## IFT140 C329R versus wild-type IFT140 interactors in human HEK293 cells

Intraflagellar transport complex A (IFT-A) contains six subunits, among them IFT140, IFT122, WDR35, WDR19 and TTC21B, and it is required for retrograde ciliary transport and ciliary membrane protein import. In this experiment, HEK293 cells stably expressing Strep/Flag-tagged IFT140 with the ciliopathy-linked C329R substitution were compared with cells expressing tagged wild-type IFT140 by Strep-Tactin affinity purification.

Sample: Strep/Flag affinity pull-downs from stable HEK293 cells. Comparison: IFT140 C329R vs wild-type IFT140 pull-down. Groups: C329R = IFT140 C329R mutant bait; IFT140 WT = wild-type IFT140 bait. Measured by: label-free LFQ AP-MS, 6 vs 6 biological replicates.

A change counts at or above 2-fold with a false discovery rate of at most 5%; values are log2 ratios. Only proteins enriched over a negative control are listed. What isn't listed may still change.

Of 3141 proteins compared, none was higher and 4 lower in “C329R” than in “IFT140 WT”.

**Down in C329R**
Gene,Protein id,Log2 ratio,Same direction in,q
WDR35,Q9P2L0,-1.3,6/6,0.02
TTC21B,Q7Z4L5,-1.2,6/6,0.009
IFT122,Q9HBG6,-1.1,6/6,0.001
WDR19,Q8NEZ3,-1.1,6/6,0.004

Four IFT-A subunits (WDR35, TTC21B, IFT122 and WDR19) are recovered at roughly half the wild-type level. The bait itself does not change, so the mutation partly weakens assembly of the complex and does not abolish it.